Double-strand-break repair protein rad21 homolog (RAD21), Bos taurus

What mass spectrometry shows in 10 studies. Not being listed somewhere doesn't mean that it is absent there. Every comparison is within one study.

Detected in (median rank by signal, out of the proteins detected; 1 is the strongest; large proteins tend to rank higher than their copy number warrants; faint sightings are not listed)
- myoblasts; #1200 of 4800 (1 study)
- peripheral blood lymphocytes; #820 of 1900 (1 study)
- MDBK cells; #1400 of 3100 (1 study)
- MDBK cells (Bos taurus with Caprine alphaherpesvirus 1); #1500 of 3100 (1 study)
- testis; #1800 of 4400 (1 study)
- anterior pituitary; #1700 of 3800 (1 study)
- arcuate nucleus; #2000 of 4300 (1 study)
- blastocyst; #1500 of 2200 (2 studies, 1300 to 1600)
- rumen epithelium; #2000 of 3000 (1 study)

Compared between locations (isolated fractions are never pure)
- Bos taurus decellularized extracellular matrix | endometrium vs oviduct | 2.1-fold higher (n=10)